== yceM, Putative oxidoreductase YceM in Escherichia coli ==

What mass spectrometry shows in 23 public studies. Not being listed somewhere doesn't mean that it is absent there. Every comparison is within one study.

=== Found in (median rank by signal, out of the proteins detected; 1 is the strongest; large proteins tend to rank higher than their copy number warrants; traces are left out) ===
  biofilm  #1000 of 2400 (1 study)
  cultured cells  #1300 of 2200 (19 studies, middle half 1200 to 1500)

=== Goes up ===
  Escherichia coli K-12 cells growing in LB | 90 min outgrowth vs stationary phase (0 min) | 2.6× (n=2)
  engineered formatotrophic Escherichia coli K4 strains | K4M* strain vs K4e parental strain | quantified only in K4M* (n=3)
  engineered formatotrophic Escherichia coli K4 strains | evolved K4Me2 vs K4e parental strain | quantified only in K4Me2 (n=3)

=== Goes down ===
  Escherichia coli W3110 Δrha cells carrying a rhamnose-inducible expression vector, grown in LB | periplasmic hGH production (DsbA signal peptide) vs empty vector | 1.6× (n=3)
  Escherichia coli W3110 Δrha cells carrying a rhamnose-inducible expression vector, grown in LB | periplasmic hGH production (OmpA signal peptide) vs empty vector | 2.5× (n=3)
  Escherichia coli K-12 MG1655 cells grown in Gutnick minimal medium and nitrogen-starved for 24 h | hfq deletion vs wild type | 1.3× (n=3)
  Escherichia coli ATCC 25922 cells grown in LB to early stationary phase | corramycin (0.125x MIC) vs DMSO | 2× (n=4)